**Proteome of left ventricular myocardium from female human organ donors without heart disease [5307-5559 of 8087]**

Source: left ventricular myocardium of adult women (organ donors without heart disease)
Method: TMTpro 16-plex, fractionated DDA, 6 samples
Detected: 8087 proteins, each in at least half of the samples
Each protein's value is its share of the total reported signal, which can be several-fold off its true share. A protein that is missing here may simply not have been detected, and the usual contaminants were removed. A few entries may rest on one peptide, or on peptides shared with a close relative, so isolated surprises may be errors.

5307. POP1 – Ribonucleases P/MRP protein subunit POP1 — 6.1 ppm
5308. TUBB8 – Tubulin beta-8 chain — 6.1 ppm
5309. SACS – Sacsin — 6.1 ppm
5310. ALDH1A3 – Retinaldehyde dehydrogenase 3 — 6.1 ppm
5311. MACO1 – Macoilin — 6.1 ppm
5312. GRB14 – Growth factor receptor-bound protein 14 — 6.1 ppm
5313. FPGS – Folylpolyglutamate synthase, mitochondrial — 6.1 ppm
5314. MYOT – Myotilin — 6.1 ppm
5315. POLR1B – DNA-directed RNA polymerase I subunit RPA2 — 6 ppm
5316. FRMD5 – FERM domain-containing protein 5 — 6 ppm
5317. YEATS4 – YEATS domain-containing protein 4 — 6 ppm
5318. VAV2 – Guanine nucleotide exchange factor VAV2 — 6 ppm
5319. COL8A1 – Collagen alpha-1(VIII) chain — 6 ppm
5320. TIMP3 – Metalloproteinase inhibitor 3 — 6 ppm
5321. MKRN1 – E3 ubiquitin-protein ligase makorin-1 — 6 ppm
5322. DMXL2 – DmX-like protein 2 — 6 ppm
5323. FMNL2 – Formin-like protein 2 — 6 ppm
5324. CARMIL1 – F-actin-uncapping protein LRRC16A — 6 ppm
5325. IGLV4-69 – Immunoglobulin lambda variable 4-69 — 6 ppm
5326. FRMD8 – FERM domain-containing protein 8 — 6 ppm
5327. HDAC5 – Histone deacetylase 5 — 6 ppm
5328. FOXK1 – Forkhead box protein K1 — 6 ppm
5329. IGLV3-21 – Immunoglobulin lambda variable 3-21 — 6 ppm
5330. RPAP2 – Putative RNA polymerase II subunit B1 CTD phosphatase RPAP2 — 6 ppm
5331. ENGASE – Cytosolic endo-beta-N-acetylglucosaminidase — 6 ppm
5332. ERICH5 – Glutamate-rich protein 5 — 6 ppm
5333. ALG9 – Alpha-1,2-mannosyltransferase ALG9 — 5.9 ppm
5334. DBR1 – Lariat debranching enzyme — 5.9 ppm
5335. SOS2 – Son of sevenless homolog 2 — 5.9 ppm
5336. SCARF1 – Scavenger receptor class F member 1 — 5.9 ppm
5337. SNX16 – Sorting nexin-16 — 5.9 ppm
5338. SYNJ2 – Synaptojanin-2 — 5.9 ppm
5339. FBLL1 – RNA 2'-O-methyltransferase FBLL1 — 5.9 ppm
5340. PARP10 – Protein mono-ADP-ribosyltransferase PARP10 — 5.9 ppm
5341. HMGN3 – High mobility group nucleosome-binding domain-containing protein 3 — 5.9 ppm
5342. SGTB – Small glutamine-rich tetratricopeptide repeat-containing protein beta — 5.9 ppm
5343. SELENOT – Thioredoxin reductase-like selenoprotein T — 5.9 ppm
5344. F5 – Coagulation factor V — 5.9 ppm
5345. MCM4 – DNA replication licensing factor MCM4 — 5.9 ppm
5346. HLA-DQB1 – HLA class II histocompatibility antigen, DQ beta 1 chain — 5.9 ppm
5347. SMIM8 – Small integral membrane protein 8 — 5.9 ppm
5348. NUP210 – Nuclear pore membrane glycoprotein 210 — 5.9 ppm
5349. MGAT1 – Alpha-1,3-mannosyl-glycoprotein 2-beta-N-acetylglucosaminyltransferase — 5.9 ppm
5350. SEPSECS – O-phosphoseryl-tRNA(Sec) selenium transferase — 5.9 ppm
5351. PPP1R8 – Nuclear inhibitor of protein phosphatase 1 — 5.9 ppm
5352. TSPAN9 – Tetraspanin-9 — 5.9 ppm
5353. HOMER3 – Homer protein homolog 3 — 5.9 ppm
5354. MST1 – Hepatocyte growth factor-like protein — 5.9 ppm
5355. TMEM230 – Transmembrane protein 230 — 5.9 ppm
5356. MTMR12 – Myotubularin-related protein 12 — 5.9 ppm
5357. PWP1 – Periodic tryptophan protein 1 homolog — 5.8 ppm
5358. SERP2 – Stress-associated endoplasmic reticulum protein 2 — 5.8 ppm
5359. GIGYF1 – GRB10-interacting GYF protein 1 — 5.8 ppm
5360. UQCR11 – Cytochrome b-c1 complex subunit 10 — 5.8 ppm
5361. ZNF875 – Zinc finger protein 875 — 5.8 ppm
5362. POLRMT – DNA-directed RNA polymerase, mitochondrial — 5.8 ppm
5363. CCN2 – CCN family member 2 — 5.8 ppm
5364. MSR1 – Macrophage scavenger receptor types I and II — 5.8 ppm
5365. DNTTIP1 – Deoxynucleotidyltransferase terminal-interacting protein 1 — 5.8 ppm
5366. MMP24OS – Protein MMP24OS — 5.8 ppm
5367. RNASE6 – Ribonuclease K6 — 5.8 ppm
5368. ATP2A1 – Sarcoplasmic/endoplasmic reticulum calcium ATPase 1 — 5.8 ppm
5369. GPAM – Glycerol-3-phosphate acyltransferase 1, mitochondrial — 5.8 ppm
5370. ARHGEF15 – Rho guanine nucleotide exchange factor 15 — 5.8 ppm
5371. CRTC3 – CREB-regulated transcription coactivator 3 — 5.8 ppm
5372. VAMP2 – Vesicle-associated membrane protein 2 — 5.8 ppm
5373. CYBA – Cytochrome b-245 light chain — 5.8 ppm
5374. DDX19A – ATP-dependent RNA helicase DDX19A — 5.8 ppm
5375. WDR59 – GATOR2 complex protein WDR59 — 5.7 ppm
5376. MBOAT7 – Membrane-bound acylglycerophosphatidylinositol O-acyltransferase MBOAT7 — 5.7 ppm
5377. MOSPD1 – Motile sperm domain-containing protein 1 — 5.7 ppm
5378. RASGRP2 – RAS guanyl-releasing protein 2 — 5.7 ppm
5379. RTF2 – Replication termination factor 2 — 5.7 ppm
5380. FRG1 – Protein FRG1 — 5.7 ppm
5381. C6orf89 – Bombesin receptor-activated protein C6orf89 — 5.7 ppm
5382. CCDC167 – Coiled-coil domain-containing protein 167 — 5.7 ppm
5383. STAG2 – Cohesin subunit SA-2 — 5.7 ppm
5384. PTBP3 – Polypyrimidine tract-binding protein 3 — 5.7 ppm
5385. BRAP – BRCA1-associated protein — 5.7 ppm
5386. TPRKB – EKC/KEOPS complex subunit TPRKB — 5.7 ppm
5387. GNA12 – Guanine nucleotide-binding protein subunit alpha-12 — 5.7 ppm
5388. CPD – Carboxypeptidase D — 5.7 ppm
5389. NFYC – Nuclear transcription factor Y subunit gamma — 5.7 ppm
5390. ZFYVE26 – Zinc finger FYVE domain-containing protein 26 — 5.7 ppm
5391. TFEB – Transcription factor EB — 5.7 ppm
5392. SRGAP2 – SLIT-ROBO Rho GTPase-activating protein 2 — 5.7 ppm
5393. RIF1 – Telomere-associated protein RIF1 — 5.7 ppm
5394. RRP9 – U3 small nucleolar RNA-interacting protein 2 — 5.7 ppm
5395. ZCCHC8 – Zinc finger CCHC domain-containing protein 8 — 5.7 ppm
5396. AMZ2 – Archaemetzincin-2 — 5.7 ppm
5397. SULT1A1 – Sulfotransferase 1A1 — 5.7 ppm
5398. CLDND1 – Claudin domain-containing protein 1 — 5.7 ppm
5399. IFI30 – Gamma-interferon-inducible lysosomal thiol reductase — 5.7 ppm
5400. PRG4 – Proteoglycan 4 — 5.7 ppm
5401. NT5DC3 – 5'-nucleotidase domain-containing protein 3 — 5.6 ppm
5402. RNF5 – E3 ubiquitin-protein ligase RNF5 — 5.6 ppm
5403. IGKV1-17 – Immunoglobulin kappa variable 1-17 — 5.6 ppm
5404. BLOC1S5 – Biogenesis of lysosome-related organelles complex 1 subunit 5 — 5.6 ppm
5405. MAP2K7 – Dual specificity mitogen-activated protein kinase kinase 7 — 5.6 ppm
5406. SBF2 – Myotubularin-related protein 13 — 5.6 ppm
5407. KIAA2013 – Uncharacterized protein KIAA2013 — 5.6 ppm
5408. DNM3 – Dynamin-3 — 5.6 ppm
5409. CDC27 – Cell division cycle protein 27 homolog — 5.6 ppm
5410. PIP5K1B – Phosphatidylinositol 4-phosphate 5-kinase type-1 beta — 5.6 ppm
5411. TMBIM1 – Protein lifeguard 3 — 5.6 ppm
5412. FCN1 – Ficolin-1 — 5.6 ppm
5413. C2CD5 – C2 domain-containing protein 5 — 5.6 ppm
5414. SNAP91 – Clathrin coat assembly protein AP180 — 5.6 ppm
5415. IP6K1 – Inositol hexakisphosphate kinase 1 — 5.6 ppm
5416. YTHDC1 – YTH domain-containing protein 1 — 5.6 ppm
5417. SMPD1 – Sphingomyelin phosphodiesterase — 5.6 ppm
5418. SEMA4C – Semaphorin-4C — 5.6 ppm
5419. LSG1 – Large subunit GTPase 1 homolog — 5.6 ppm
5420. MEPCE – 7SK snRNA methylphosphate capping enzyme — 5.6 ppm
5421. EXOSC2 – Exosome complex component RRP4 — 5.6 ppm
5422. SMCR8 – Guanine nucleotide exchange protein SMCR8 — 5.5 ppm
5423. CTNNBIP1 – Beta-catenin-interacting protein 1 — 5.5 ppm
5424. EHBP1 – EH domain-binding protein 1 — 5.5 ppm
5425. FBXL18 – F-box/LRR-repeat protein 18 — 5.5 ppm
5426. ARL6 – ADP-ribosylation factor-like protein 6 — 5.5 ppm
5427. THOC1 – THO complex subunit 1 — 5.5 ppm
5428. RNASE3 – Eosinophil cationic protein — 5.5 ppm
5429. STK4 – Serine/threonine-protein kinase 4 — 5.5 ppm
5430. UIMC1 – BRCA1-A complex subunit RAP80 — 5.5 ppm
5431. UBXN7 – UBX domain-containing protein 7 — 5.5 ppm
5432. OMD – Osteomodulin — 5.5 ppm
5433. PTCD1 – Pentatricopeptide repeat-containing protein 1, mitochondrial — 5.5 ppm
5434. LSM5 – U6 snRNA-associated Sm-like protein LSm5 — 5.5 ppm
5435. ANKIB1 – Ankyrin repeat and IBR domain-containing protein 1 — 5.5 ppm
5436. CPNE8 – Copine-8 — 5.5 ppm
5437. PLEK – Pleckstrin — 5.5 ppm
5438. FHL5 – Four and a half LIM domains protein 5 — 5.5 ppm
5439. MAP3K5 – Mitogen-activated protein kinase kinase kinase 5 — 5.5 ppm
5440. SLC35F6 – Solute carrier family 35 member F6 — 5.5 ppm
5441. MORC2 – ATPase MORC2 — 5.5 ppm
5442. ZBTB8OS – Protein archease — 5.5 ppm
5443. DTNBP1 – Dysbindin — 5.5 ppm
5444. TMEM41B – Transmembrane protein 41B — 5.5 ppm
5445. WDR73 – Integrator complex assembly factor WDR73 — 5.4 ppm
5446. CNOT10 – CCR4-NOT transcription complex subunit 10 — 5.4 ppm
5447. MRFAP1 – MORF4 family-associated protein 1 — 5.4 ppm
5448. FAR1 – Fatty acyl-CoA reductase 1 — 5.4 ppm
5449. SYN1 – Synapsin-1 — 5.4 ppm
5450. NOP16 – Nucleolar protein 16 — 5.4 ppm
5451. SDF2 – Stromal cell-derived factor 2 — 5.4 ppm
5452. CDNF – Cerebral dopamine neurotrophic factor — 5.4 ppm
5453. NUP160 – Nuclear pore complex protein Nup160 — 5.4 ppm
5454. CDK13 – Cyclin-dependent kinase 13 — 5.4 ppm
5455. ABRACL – Costars family protein ABRACL — 5.4 ppm
5456. PDRG1 – p53 and DNA damage-regulated protein 1 — 5.4 ppm
5457. ST6GAL1 – Beta-galactoside alpha-2,6-sialyltransferase 1 — 5.4 ppm
5458. TRMT6 – tRNA (adenine(58)-N(1))-methyltransferase non-catalytic subunit TRM6 — 5.4 ppm
5459. SVEP1 – Sushi, von Willebrand factor type A, EGF and pentraxin domain-containing protein 1 — 5.4 ppm
5460. RPS27L – Ribosomal protein eS27-like — 5.4 ppm
5461. HBG1 – Hemoglobin subunit gamma-1 — 5.4 ppm
5462. SNRPC – U1 small nuclear ribonucleoprotein C — 5.4 ppm
5463. TRIM56 – E3 ubiquitin-protein ligase TRIM56 — 5.4 ppm
5464. CLCN3 – H(+)/Cl(-) exchange transporter 3 — 5.4 ppm
5465. SOWAHC – Ankyrin repeat domain-containing protein SOWAHC — 5.4 ppm
5466. SNX24 – Sorting nexin-24 — 5.4 ppm
5467. RBBP6 – E3 ubiquitin-protein ligase RBBP6 — 5.4 ppm
5468. DUS3L – tRNA-dihydrouridine(47) synthase [NAD(P)(+)]-like — 5.4 ppm
5469. H3-3A – Histone H3.3 — 5.4 ppm
5470. DOCK2 – Dedicator of cytokinesis protein 2 — 5.3 ppm
5471. NPPA – Natriuretic peptides A — 5.3 ppm
5472. FABP6 – Gastrotropin — 5.3 ppm
5473. OGFOD2 – 2-oxoglutarate and iron-dependent oxygenase domain-containing protein 2 — 5.3 ppm
5474. RPF2 – Ribosome production factor 2 homolog — 5.3 ppm
5475. RHBDF1 – Inactive rhomboid protein 1 — 5.3 ppm
5476. ADH1C – Alcohol dehydrogenase 1C — 5.3 ppm
5477. TRABD – TraB domain-containing protein — 5.3 ppm
5478. ALOX5 – Polyunsaturated fatty acid 5-lipoxygenase — 5.3 ppm
5479. ARL2BP – ADP-ribosylation factor-like protein 2-binding protein — 5.3 ppm
5480. DR1 – Protein Dr1 — 5.3 ppm
5481. XK – Endoplasmic reticulum membrane adapter protein XK — 5.3 ppm
5482. AAAS – Aladin — 5.3 ppm
5483. BPTF – Nucleosome-remodeling factor subunit BPTF — 5.3 ppm
5484. WDR81 – WD repeat-containing protein 81 — 5.3 ppm
5485. DNAJC25 – DnaJ homolog subfamily C member 25 — 5.3 ppm
5486. PAK4 – Serine/threonine-protein kinase PAK 4 — 5.3 ppm
5487. RAP2C – Ras-related protein Rap-2c — 5.3 ppm
5488. MEF2D – Myocyte-specific enhancer factor 2D — 5.3 ppm
5489. MTRFR – Mitochondrial translation release factor in rescue — 5.3 ppm
5490. ROR1 – Inactive tyrosine-protein kinase transmembrane receptor ROR1 — 5.2 ppm
5491. SELENOK – Selenoprotein K — 5.2 ppm
5492. RECK – Reversion-inducing cysteine-rich protein with Kazal motifs — 5.2 ppm
5493. COL23A1 – Collagen alpha-1(XXIII) chain — 5.2 ppm
5494. PGAP4 – GPI-N-acetylgalactosamine transferase PGAP4 — 5.2 ppm
5495. ARHGAP27 – Rho GTPase-activating protein 27 — 5.2 ppm
5496. TMEM131 – Transmembrane protein 131 — 5.2 ppm
5497. COMP – Cartilage oligomeric matrix protein — 5.2 ppm
5498. WNK3 – Serine/threonine-protein kinase WNK3 — 5.2 ppm
5499. ZGPAT – Zinc finger CCCH-type with G patch domain-containing protein — 5.2 ppm
5500. POLR2G – DNA-directed RNA polymerase II subunit RPB7 — 5.2 ppm
5501. CTDNEP1 – CTD nuclear envelope phosphatase 1 — 5.2 ppm
5502. MACROD2 – ADP-ribose glycohydrolase MACROD2 — 5.2 ppm
5503. HIGD2A – HIG1 domain family member 2A, mitochondrial — 5.2 ppm
5504. GSKIP – GSK3B-interacting protein — 5.2 ppm
5505. PTN – Pleiotrophin — 5.2 ppm
5506. YTHDF1 – YTH domain-containing family protein 1 — 5.2 ppm
5507. MED15 – Mediator of RNA polymerase II transcription subunit 15 — 5.2 ppm
5508. NFXL1 – NF-X1-type zinc finger protein NFXL1 — 5.2 ppm
5509. FBXO42 – F-box only protein 42 — 5.2 ppm
5510. SNX21 – Sorting nexin-21 — 5.2 ppm
5511. PLCG2 – 1-phosphatidylinositol 4,5-bisphosphate phosphodiesterase gamma-2 — 5.2 ppm
5512. THOC3 – THO complex subunit 3 — 5.2 ppm
5513. NSMAF – Protein FAN — 5.2 ppm
5514. PHF10 – PHD finger protein 10 — 5.2 ppm
5515. TMEM123 – Porimin — 5.2 ppm
5516. EPHA2 – Ephrin type-A receptor 2 — 5.2 ppm
5517. RPS6KA5 – Ribosomal protein S6 kinase alpha-5 — 5.2 ppm
5518. COL2A1 – Collagen alpha-1(II) chain — 5.1 ppm
5519. DPAGT1 – UDP-N-acetylglucosamine--dolichyl-phosphate N-acetylglucosaminephosphotransferase — 5.1 ppm
5520. RPUSD2 – Pseudouridylate synthase RPUSD2 — 5.1 ppm
5521. ZSWIM8 – Zinc finger SWIM domain-containing protein 8 — 5.1 ppm
5522. SLC12A9 – Solute carrier family 12 member 9 — 5.1 ppm
5523. PHACTR4 – Phosphatase and actin regulator 4 — 5.1 ppm
5524. GCC1 – GRIP and coiled-coil domain-containing protein 1 — 5.1 ppm
5525. EXOSC9 – Exosome complex component RRP45 — 5.1 ppm
5526. ALPL – Alkaline phosphatase, tissue-nonspecific isozyme — 5.1 ppm
5527. CEP41 – Centrosomal protein of 41 kDa — 5.1 ppm
5528. MTMR3 – Phosphatidylinositol-3,5-bisphosphate 3-phosphatase MTMR3 — 5.1 ppm
5529. PEAR1 – Platelet endothelial aggregation receptor 1 — 5.1 ppm
5530. PARP12 – Protein mono-ADP-ribosyltransferase PARP12 — 5.1 ppm
5531. NEDD4L – E3 ubiquitin-protein ligase NEDD4-like — 5.1 ppm
5532. FRMD4A – FERM domain-containing protein 4A — 5.1 ppm
5533. C5orf22 – UPF0489 protein C5orf22 — 5.1 ppm
5534. PARP14 – Protein mono-ADP-ribosyltransferase PARP14 — 5.1 ppm
5535. CFHR1 – Complement factor H-related protein 1 — 5.1 ppm
5536. CYSTM1 – Cysteine-rich and transmembrane domain-containing protein 1 — 5.1 ppm
5537. TSPAN14 – Tetraspanin-14 — 5.1 ppm
5538. CHGB – Secretogranin-1 — 5.1 ppm
5539. CWC27 – Spliceosome-associated protein CWC27 homolog — 5.1 ppm
5540. POP7 – Ribonuclease P protein subunit p20 — 5 ppm
5541. LIPA – Lysosomal acid lipase/cholesteryl ester hydrolase — 5 ppm
5542. POLR2L – DNA-directed RNA polymerases I, II, and III subunit RPABC5 — 5 ppm
5543. EPG5 – Ectopic P granules protein 5 homolog — 5 ppm
5544. H1-1 – Histone H1.1 — 5 ppm
5545. PIK3R2 – Phosphatidylinositol 3-kinase regulatory subunit beta — 5 ppm
5546. AP5S1 – AP-5 complex subunit sigma-1 — 5 ppm
5547. YOD1 – Ubiquitin thioesterase OTU1 — 5 ppm
5548. PHF3 – PHD finger protein 3 — 5 ppm
5549. TPK1 – Thiamine pyrophosphokinase 1 — 5 ppm
5550. STXBP2 – Syntaxin-binding protein 2 — 5 ppm
5551. ASAP2 – Arf-GAP with SH3 domain, ANK repeat and PH domain-containing protein 2 — 5 ppm
5552. LPCAT1 – Lysophosphatidylcholine acyltransferase 1 — 5 ppm
5553. TMEM258 – Dolichyl-diphosphooligosaccharide--protein glycosyltransferase subunit TMEM258 — 5 ppm
5554. PJA2 – E3 ubiquitin-protein ligase Praja-2 — 5 ppm
5555. TTC28 – Tetratricopeptide repeat protein 28 — 5 ppm
5556. ATF7IP – Activating transcription factor 7-interacting protein 1 — 5 ppm
5557. ZFP36L1 – mRNA decay activator protein ZFP36L1 — 5 ppm
5558. TXNDC15 – Thioredoxin domain-containing protein 15 — 5 ppm
5559. ANGPT2 – Angiopoietin-2 — 5 ppm